Plasmodium falciparum PF3D7_0716000, RNA-binding protein, putative

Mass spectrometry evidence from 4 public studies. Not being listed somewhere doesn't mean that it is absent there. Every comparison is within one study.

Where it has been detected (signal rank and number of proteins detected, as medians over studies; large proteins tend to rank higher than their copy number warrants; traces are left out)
gametocytes	rank 910 of 4300 (1 study)
cultured cells	rank 1000 of 3800 (2 studies, 730 to 1300)
cultured cells (Plasmodium falciparum with Homo sapiens)	rank 1200 of 2600 (1 study)
asexual blood stage (Plasmodium falciparum with Homo sapiens)	rank 1800 of 5900 (1 study)